**Mus musculus Cyb5, Cytochrome b5 [G5E850]**

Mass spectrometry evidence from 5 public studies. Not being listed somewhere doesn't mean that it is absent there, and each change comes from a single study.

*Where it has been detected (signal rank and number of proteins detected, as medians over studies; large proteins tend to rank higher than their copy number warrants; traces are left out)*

Hepa 1-6 cells	no. 370 of 4500 (1 study)
cortical astrocytes	no. 550 of 1200 (1 study)
ML-1 cells	no. 3300 of 7000 (1 study)

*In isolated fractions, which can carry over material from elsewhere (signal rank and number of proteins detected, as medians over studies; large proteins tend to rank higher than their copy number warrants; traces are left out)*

pancreas, soluble fraction	no. 690 of 4000 (1 study)
bone marrow-derived dendritic cells, phagosomes	no. 540 of 2300 (1 study)